## Ataxin-2 like protein, putative (PF3D7_1435700.1) in Plasmodium falciparum

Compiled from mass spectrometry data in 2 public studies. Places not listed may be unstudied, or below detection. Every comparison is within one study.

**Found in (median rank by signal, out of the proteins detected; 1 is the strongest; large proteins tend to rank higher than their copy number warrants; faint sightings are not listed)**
* gametocytes  rank 520 of 4300 (1 study)
* cultured cells  rank 820 of 4100 (1 study)
* stage V gametocytes  rank 1400 of 2300 (1 study)

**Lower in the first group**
* GD1 knockout vs wild type, day 5 [Plasmodium falciparum gametocytes in cultured human red blood cells]: 1.8× (n=5)